Cacng7 (Voltage-dependent calcium channel gamma-7 subunit), Mus musculus

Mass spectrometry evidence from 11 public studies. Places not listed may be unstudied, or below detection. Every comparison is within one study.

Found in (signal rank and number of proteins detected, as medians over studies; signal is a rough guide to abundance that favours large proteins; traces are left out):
- cerebellum: rank 3000 of 6600 (3 studies, 2800 to 3200)
- brain: rank 3800 of 6700 (3 studies, 3300 to 4800)

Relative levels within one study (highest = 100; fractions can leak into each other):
- cerebellum 100, tectum 39, striatum 34, olfactory bulb 32, down to septum 24

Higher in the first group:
- brain of C57BL/6J mice | 4 weeks vs 1 week of age | 2.1x (n=9)

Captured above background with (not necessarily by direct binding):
- cerebellum homogenates of 5-week-old mice | photosensitizer compound 2 vs control compound | 4.3x (n=3)
- biotinylated proteins captured from hippocampal CA1 pyramidal neurons of mice | PSD95 intrabody-TurboID vs control TurboID, wild-type mice, 1 month | 6.4x (n=4)
- biotinylated proteins captured from hippocampal CA1 pyramidal neurons of mice | PSD95 intrabody-TurboID vs control TurboID, AppNL-G-F mice, 1 month | 4.8x (n=4)
- biotinylated proteins captured from hippocampal CA1 pyramidal neurons of mice | PSD95 intrabody-TurboID vs control TurboID, wild-type mice, 6 months | 4.5x (n=4)
- biotinylated proteins captured from hippocampal CA1 pyramidal neurons of mice | PSD95 intrabody-TurboID vs control TurboID, AppNL-G-F mice, 6 months | 4x (n=4); this study has 3 more such comparisons

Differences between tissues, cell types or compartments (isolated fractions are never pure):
- Mus musculus synaptic membranes | cerebellum vs hippocampus, males | 4.9x higher (n=4)
- Mus musculus | cerebellum vs frontal cortex | 2.9x higher (n=8)

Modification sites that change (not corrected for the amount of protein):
- S273 phosphorylation (P62956): mouse 3T3-L1 adipocytes differentiated in culture | insulin (100 nM, 10 min) vs no insulin, in control cells | 4.4x higher (n=6)
- S273 phosphorylation (P62956): mouse 3T3-L1 adipocytes differentiated in culture | chronic insulin vs untreated, both insulin-stimulated | 7.6x lower (n=4)
- S273 phosphorylation (P62956): mouse 3T3-L1 adipocytes differentiated in culture | dexamethasone vs untreated, both insulin-stimulated | 2.5x lower (n=4)
- Y258 phosphorylation (P62956): mouse 3T3-L1 adipocytes differentiated in culture | dexamethasone vs untreated, both insulin-stimulated | 2.3x lower (n=4)